Title: UDP-N-acetylglucosamine pyrophosphorylase 1 like 1 (UAP1L1) in Sus scrofa

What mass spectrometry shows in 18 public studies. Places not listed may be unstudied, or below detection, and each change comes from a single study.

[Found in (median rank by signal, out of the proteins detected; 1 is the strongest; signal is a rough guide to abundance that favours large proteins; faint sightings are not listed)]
- pituitary gland | rank 1700 of 6400 (1 study)
- pancreas | rank 1700 of 6500 (2 studies, 1600 to 1900)
- lung | rank 1200 of 2800 (2 studies, 600 to 1700)
- liver | rank 1800 of 5600 (1 study)
- oocytes | rank 1000 of 1700 (1 study)
- pancreatic ductal organoids | rank 2300 of 8300 (1 study)
- IPEC-J2 cells (Sus scrofa with Salmonella enterica) | rank 1200 of 2100 (1 study)
- IPEC-J2 cells | rank 1200 of 2000 (1 study)
- kidney | rank 1700 of 3300 (1 study)
- duodenum | rank 1800 of 3500 (1 study)
- lung | rank 2100 of 4200 (2 studies, 1500 to 2600)
- skeletal muscle | rank 1900 of 3000 (1 study)
- proximal colon | rank 2100 of 3500 (1 study)
- cerebral cortex | rank 2400 of 4600 (1 study)
- heart left ventricle | rank 2200 of 3500 (1 study)
- anterior pituitary cells | rank 3300 of 6400 (1 study)
- longissimus dorsi muscle | rank 3100 of 5100 (1 study)
- caudate nucleus | rank 3600 of 5100 (1 study)